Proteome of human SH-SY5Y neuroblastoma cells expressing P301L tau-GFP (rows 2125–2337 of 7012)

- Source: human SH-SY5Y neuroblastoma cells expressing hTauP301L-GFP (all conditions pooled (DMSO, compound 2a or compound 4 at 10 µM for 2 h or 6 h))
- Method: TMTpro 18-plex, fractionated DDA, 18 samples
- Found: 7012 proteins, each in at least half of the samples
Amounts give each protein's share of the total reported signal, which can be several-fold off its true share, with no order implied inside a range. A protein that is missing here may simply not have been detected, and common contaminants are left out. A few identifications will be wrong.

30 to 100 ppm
- AAMP – Angio-associated migratory cell protein [Q13685]
- AATF – Protein AATF [Q9NY61]
- ABI2 – Abl interactor 2 [Q9NYB9]
- ABLIM1 – Actin-binding LIM protein 1 [O14639]
- ACBD3 – Golgi resident protein GCP60 [Q9H3P7]
- ACSL1 – Long-chain-fatty-acid--CoA ligase 1 [P33121]
- ADD1 – Alpha-adducin [P35611]
- AGO2 – Protein argonaute-2 [Q9UKV8]
- ALDH6A1 – Methylmalonate-semialdehyde/malonate-semialdehyde dehydrogenase [acylating], mitochondrial [Q02252]
- APP – Amyloid-beta precursor protein [P05067]
- ARID2 – AT-rich interactive domain-containing protein 2 [Q68CP9]
- ARID4B – AT-rich interactive domain-containing protein 4B [Q4LE39]
- ARIH1 – E3 ubiquitin-protein ligase ARIH1 [Q9Y4X5]
- ASH2L – Set1/Ash2 histone methyltransferase complex subunit ASH2 [Q9UBL3]
- ATP1B3 – Sodium/potassium-transporting ATPase subunit beta-3 [P54709]
- ATP5MF – ATP synthase F(0) complex subunit f, mitochondrial [P56134]
- BABAM2 – BRISC and BRCA1-A complex member 2 [Q9NXR7]
- BAZ2B – Bromodomain adjacent to zinc finger domain protein 2B [Q9UIF8]
- BRD3 – Bromodomain-containing protein 3 [Q15059]
- CAMSAP1 – Calmodulin-regulated spectrin-associated protein 1 [Q5T5Y3]
- CCDC25 – Coiled-coil domain-containing protein 25 [Q86WR0]
- CDH2 – Cadherin-2 [P19022]
- CDK9 – Cyclin-dependent kinase 9 [P50750]
- CEP44 – Centrosomal protein of 44 kDa [Q9C0F1]
- CFAP20 – Cilia- and flagella-associated protein 20 [Q9Y6A4]
- CHCHD2/CHCHD2P9 – Coiled-coil-helix-coiled-coil-helix domain-containing protein 2 [Q9Y6H1]
- CHD2 – Chromodomain-helicase-DNA-binding protein 2 [O14647]
- CHORDC1 – Cysteine and histidine-rich domain-containing protein 1 [Q9UHD1]
- CIP2A – Protein CIP2A [Q8TCG1]
- CLNS1A – Methylosome subunit pICln [P54105]
- CMPK1 – UMP-CMP kinase [P30085]
- CNOT2 – CCR4-NOT transcription complex subunit 2 [Q9NZN8]
- COLGALT1 – Procollagen galactosyltransferase 1 [Q8NBJ5]
- COX7A2 – Cytochrome c oxidase subunit 7A2, mitochondrial [P14406]
- CREBBP – CREB-binding protein [Q92793]
- CTSB – Cathepsin B [P07858]
- CZIB – CXXC motif containing zinc binding protein [Q9NWV4]
- DCAF1 – DDB1- and CUL4-associated factor 1 [Q9Y4B6]
- DCAF7 – DDB1- and CUL4-associated factor 7 [P61962]
- DCK – Deoxycytidine kinase [P27707]
- DCTN4 – Dynactin subunit 4 [Q9UJW0]
- DDX55 – ATP-dependent RNA helicase DDX55 [Q8NHQ9]
- DERA – Deoxyribose-phosphate aldolase [Q9Y315]
- DHTKD1 – 2-oxoadipate dehydrogenase complex component E1 [Q96HY7]
- DNAJC19 – Mitochondrial import inner membrane translocase subunit TIM14 [Q96DA6]
- DR1 – Protein Dr1 [Q01658]
- EARS2 – Nondiscriminating glutamyl-tRNA synthetase EARS2, mitochondrial [Q5JPH6]
- EDC3 – Enhancer of mRNA-decapping protein 3 [Q96F86]
- EEA1 – Early endosome antigen 1 [Q15075]
- EEF1E1 – Eukaryotic translation elongation factor 1 epsilon-1 [O43324]
- EIF2B3 – Translation initiation factor eIF2B subunit gamma [Q9NR50]
- EIF4G3 – Eukaryotic translation initiation factor 4 gamma 3 [O43432]
- ELAC2 – Zinc phosphodiesterase ELAC protein 2 [Q9BQ52]
- ELMOD2 – ELMO domain-containing protein 2 [Q8IZ81]
- EMC1 – ER membrane protein complex subunit 1 [Q8N766]
- ERC1 – ELKS/Rab6-interacting/CAST family member 1 [Q8IUD2]
- FAM162A – Protein FAM162A [Q96A26]
- FANCD2 – Fanconi anemia group D2 protein [Q9BXW9]
- FASTKD5 – FAST kinase domain-containing protein 5, mitochondrial [Q7L8L6]
- FIS1 – Mitochondrial fission 1 protein [Q9Y3D6]
- FKBP10 – Peptidyl-prolyl cis-trans isomerase FKBP10 [Q96AY3]
- FMR1 – Fragile X messenger ribonucleoprotein 1 [Q06787]
- GATAD2A – Transcriptional repressor p66-alpha [Q86YP4]
- GGA1 – ADP-ribosylation factor-binding protein GGA1 [Q9UJY5]
- GPD1L – Glycerol-3-phosphate dehydrogenase 1-like protein [Q8N335]
- GRIPAP1 – GRIP1-associated protein 1 [Q4V328]
- GRK2 – Beta-adrenergic receptor kinase 1 [P25098]
- GSTK1 – Glutathione S-transferase kappa 1 [Q9Y2Q3]
- GTF3C3 – General transcription factor 3C polypeptide 3 [Q9Y5Q9]
- H1-2 – Histone H1.2 [P16403]
- HAGH – Hydroxyacylglutathione hydrolase, mitochondrial [Q16775]
- HDAC6 – Protein deacetylase HDAC6 [Q9UBN7]
- HDGFL3 – Hepatoma-derived growth factor-related protein 3 [Q9Y3E1]
- HDHD5 – Haloacid dehalogenase-like hydrolase domain-containing 5 [Q9BXW7]
- HIC2 – Hypermethylated in cancer 2 protein [Q96JB3]
- HMGN4 – High mobility group nucleosome-binding domain-containing protein 4 [O00479]
- HOOK3 – Protein Hook homolog 3 [Q86VS8]
- HPF1 – Histone PARylation factor 1 [Q9NWY4]
- HSP90AB2P – Putative heat shock protein HSP 90-beta 2 [Q58FF8]
- HSPA12A – Heat shock 70 kDa protein 12A [O43301]
- IAH1 – Isoamyl acetate-hydrolyzing esterase 1 homolog [Q2TAA2]
- IDH3B – Isocitrate dehydrogenase [NAD] subunit beta, mitochondrial [O43837]
- IPO8 – Importin-8 [O15397]
- IREB2 – Iron-responsive element-binding protein 2 [P48200]
- KIF23 – Kinesin-like protein KIF23 [Q02241]
- KNOP1 – Lysine-rich nucleolar protein 1 [Q1ED39]
- KRI1 – Protein KRI1 homolog [Q8N9T8]
- L1CAM – Neural cell adhesion molecule L1 [P32004]
- LMAN2 – Vesicular integral-membrane protein VIP36 [Q12907]
- LPIN1 – Phosphatidate phosphatase LPIN1 [Q14693]
- MAGI3 – Membrane-associated guanylate kinase, WW and PDZ domain-containing protein 3 [Q5TCQ9]
- MBNL1/MBNL2 – Muscleblind-like protein 1 [Q9NR56]
- MCRIP1 – Mapk-regulated corepressor-interacting protein 1 [C9JLW8]
- MEN1 – Menin [O00255]
- MESD – LRP chaperone MESD [Q14696]
- METTL13 – eEF1A lysine and N-terminal methyltransferase [Q8N6R0]
- MGST3 – Glutathione S-transferase 3, mitochondrial [O14880]
- MORC2 – ATPase MORC2 [Q9Y6X9]
- MPRIP – Myosin phosphatase Rho-interacting protein [Q6WCQ1]
- MRPL13 – Large ribosomal subunit protein uL13m [Q9BYD1]
- MRPL44 – Large ribosomal subunit protein mL44 [Q9H9J2]
- MRPL53 – Large ribosomal subunit protein mL53 [Q96EL3]
- MRPS28 – Small ribosomal subunit protein bS1m [Q9Y2Q9]
- MTCL2 – Microtubule cross-linking factor 2 [O94964]
- MTX2 – Metaxin-2 [O75431]
- MYO5A – Unconventional myosin-Va [Q9Y4I1]
- NCAPD3 – Condensin-2 complex subunit D3 [P42695]
- NCLN – BOS complex subunit NCLN [Q969V3]
- NCS1 – Neuronal calcium sensor 1 [P62166]
- NDUFA12 – NADH dehydrogenase [ubiquinone] 1 alpha subcomplex subunit 12 [Q9UI09]
- NDUFV2 – NADH dehydrogenase [ubiquinone] flavoprotein 2, mitochondrial [P19404]
- NEDD1 – Protein NEDD1 [Q8NHV4]
- NKRF – NF-kappa-B-repressing factor [O15226]
- NME4 – Nucleoside diphosphate kinase, mitochondrial [O00746]
- NOL11 – Nucleolar protein 11 [Q9H8H0]
- NOL7 – U3 small nucleolar RNA-associated protein NOL7 [Q9UMY1]
- NOP10 – H/ACA ribonucleoprotein complex subunit 3 [Q9NPE3]
- NUBP1 – Cytosolic Fe-S cluster assembly factor NUBP1 [P53384]
- NUDT10/NUDT11 – Diphosphoinositol polyphosphate phosphohydrolase 3-alpha [Q8NFP7]
- NUDT9 – ADP-ribose pyrophosphatase, mitochondrial [Q9BW91]
- NUP35 – Nucleoporin NUP35 [Q8NFH5]
- NUP85 – Nuclear pore complex protein Nup85 [Q9BW27]
- OCRL – Inositol polyphosphate 5-phosphatase OCRL [Q01968]
- P4HA1 – Prolyl 4-hydroxylase subunit alpha-1 [P13674]
- PACSIN3 – Protein kinase C and casein kinase substrate in neurons protein 3 [Q9UKS6]
- PAXBP1 – PAX3- and PAX7-binding protein 1 [Q9Y5B6]
- PHOX2B – Paired mesoderm homeobox protein 2B [Q99453]
- PLXNB2 – Plexin-B2 [O15031]
- PPIL2 – RING-type E3 ubiquitin-protein ligase PPIL2 [Q13356]
- PPM1F – Protein phosphatase 1F [P49593]
- PPP1R12A – Protein phosphatase 1 regulatory subunit 12A [O14974]
- PPT1 – Palmitoyl-protein thioesterase 1 [P50897]
- PRPS2 – Ribose-phosphate pyrophosphokinase 2 [P11908]
- PTRH2 – Peptidyl-tRNA hydrolase 2, mitochondrial [Q9Y3E5]
- PUS1 – Pseudouridylate synthase 1 homolog [Q9Y606]
- PYCR2 – Pyrroline-5-carboxylate reductase 2 [Q96C36]
- RAB21 – Ras-related protein Rab-21 [Q9UL25]
- RAB39A – Ras-related protein Rab-39A [Q14964]
- RABGEF1 – Rab5 GDP/GTP exchange factor [Q9UJ41]
- RBM27 – RNA-binding protein 27 [Q9P2N5]
- RCOR1 – REST corepressor 1 [Q9UKL0]
- RIOX1 – Ribosomal oxygenase 1 [Q9H6W3]
- RPAP1 – RNA polymerase II-associated protein 1 [Q9BWH6]
- RPL7L1 – Ribosomal protein uL30-like [Q6DKI1]
- RSRC2 – Arginine/serine-rich coiled-coil protein 2 [Q7L4I2]
- SAMM50 – Sorting and assembly machinery component 50 homolog [Q9Y512]
- SCAF1 – Splicing factor, arginine/serine-rich 19 [Q9H7N4]
- SCFD1 – Sec1 family domain-containing protein 1 [Q8WVM8]
- SEC11A – Signal peptidase complex catalytic subunit SEC11A [P67812]
- SEC23A – Protein transport protein Sec23A [Q15436]
- SEC24D – Protein transport protein Sec24D [O94855]
- SEC61A1 – Protein transport protein Sec61 subunit alpha isoform 1 [P61619]
- SELENOH – Selenoprotein H [Q8IZQ5]
- SH3GLB1 – Endophilin-B1 [Q9Y371]
- SIRT1 – NAD-dependent protein deacetylase sirtuin-1 [Q96EB6]
- SIRT5 – NAD-dependent protein deacylase sirtuin-5, mitochondrial [Q9NXA8]
- SLC2A1 – Solute carrier family 2, facilitated glucose transporter member 1 [P11166]
- SLK – STE20-like serine/threonine-protein kinase [Q9H2G2]
- SLX9 – Ribosome biogenesis protein SLX9 homolog [Q9NSI2]
- SMARCD2 – SWI/SNF-related matrix-associated actin-dependent regulator of chromatin subfamily D member 2 [Q92925]
- SMS – Spermine synthase [P52788]
- SNRPE – Small nuclear ribonucleoprotein E [P62304]
- SPC24 – Kinetochore protein Spc24 [Q8NBT2]
- SPTLC1 – Serine palmitoyltransferase 1 [O15269]
- SRBD1 – S1 RNA-binding domain-containing protein 1 [Q8N5C6]
- SRPRB – Signal recognition particle receptor subunit beta [Q9Y5M8]
- STAU2 – Double-stranded RNA-binding protein Staufen homolog 2 [Q9NUL3]
- SUPT4H1 – Transcription elongation factor SPT4 [P63272]
- SWAP70 – Switch-associated protein 70 [Q9UH65]
- TBCC – Tubulin-specific chaperone C [Q15814]
- TENM3 – Teneurin-3 [Q9P273]
- TFB2M – Dimethyladenosine transferase 2, mitochondrial [Q9H5Q4]
- THOC5 – THO complex subunit 5 [Q13769]
- THOC6 – THO complex subunit 6 [Q86W42]
- TIMM9 – Mitochondrial import inner membrane translocase subunit Tim9 [Q9Y5J7]
- TLE3 – Transducin-like enhancer protein 3 [Q04726]
- TMEM214 – Transmembrane protein 214 [Q6NUQ4]
- TMX1 – Thioredoxin-related transmembrane protein 1 [Q9H3N1]
- TOX4 – TOX high mobility group box family member 4 [O94842]
- TPD52L2 – Tumor protein D54 [O43399]
- TRIM24 – Transcription intermediary factor 1-alpha [O15164]
- TRNT1 – CCA tRNA nucleotidyltransferase 1, mitochondrial [Q96Q11]
- TXN2 – Thioredoxin, mitochondrial [Q99757]
- UBL4A – Ubiquitin-like protein 4A [P11441]
- UCHL3 – Ubiquitin carboxyl-terminal hydrolase isozyme L3 [P15374]
- UCK2 – Uridine-cytidine kinase 2 [Q9BZX2]
- USP15 – Ubiquitin carboxyl-terminal hydrolase 15 [Q9Y4E8]
- USP19 – Ubiquitin carboxyl-terminal hydrolase 19 [O94966]
- USP48 – Ubiquitin carboxyl-terminal hydrolase 48 [Q86UV5]
- USP8 – Ubiquitin carboxyl-terminal hydrolase 8 [P40818]
- VAV2 – Guanine nucleotide exchange factor VAV2 [P52735]
- VEZF1 – Vascular endothelial zinc finger 1 [Q14119]
- VPS25 – Vacuolar protein-sorting-associated protein 25 [Q9BRG1]
- VPS26A – Vacuolar protein sorting-associated protein 26A [O75436]
- VPS45 – Vacuolar protein sorting-associated protein 45 [Q9NRW7]
- VPS4A – Vacuolar protein sorting-associated protein 4A [Q9UN37]
- VWA8 – von Willebrand factor A domain-containing protein 8 [A3KMH1]
- WASF2 – Actin-binding protein WASF2 [Q9Y6W5]
- WASHC2A – WASH complex subunit 2A [Q641Q2]
- WDR33 – pre-mRNA 3' end processing protein WDR33 [Q9C0J8]
- WDR70 – WD repeat-containing protein 70 [Q9NW82]
- WDR74 – WD repeat-containing protein 74 [Q6RFH5]
- WDR76 – WD repeat-containing protein 76 [Q9H967]
- WIZ – Protein Wiz [O95785]
- WRNIP1 – ATPase WRNIP1 [Q96S55]
- WTAP – Pre-mRNA-splicing regulator WTAP [Q15007]
- YARS2 – Tyrosine--tRNA ligase, mitochondrial [Q9Y2Z4]
- ZC3H13 – Zinc finger CCCH domain-containing protein 13 [Q5T200]
- ZCCHC3 – Zinc finger CCHC domain-containing protein 3 [Q9NUD5]
- ZMYND8 – MYND-type zinc finger-containing chromatin reader ZMYND8 [Q9ULU4]
- ZNF622 – Cytoplasmic 60S subunit biogenesis factor ZNF622 [Q969S3]
- ZW10 – Centromere/kinetochore protein zw10 homolog [O43264]
- ZYX – Zyxin [Q15942]